C4B63_45g139, non-specific serine/threonine protein kinase, Trypanosoma cruzi

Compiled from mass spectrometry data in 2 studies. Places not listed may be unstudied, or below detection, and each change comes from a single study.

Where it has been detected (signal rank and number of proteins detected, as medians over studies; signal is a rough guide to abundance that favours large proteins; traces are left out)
trypomastigotes [rank 920 of 2300 (1 study)]
cultured cells [rank 1800 of 3200 (1 study)]

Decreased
cell-derived trypomastigotes vs epimastigotes, in Trypanosoma cruzi Sylvio X10 cell culture-derived trypomastigotes from infected H9-C2 cardiomyocyte cultures vs Trypanosoma cruzi Sylvio X10 epimastigotes from axenic culture: 1.6-fold (n=4)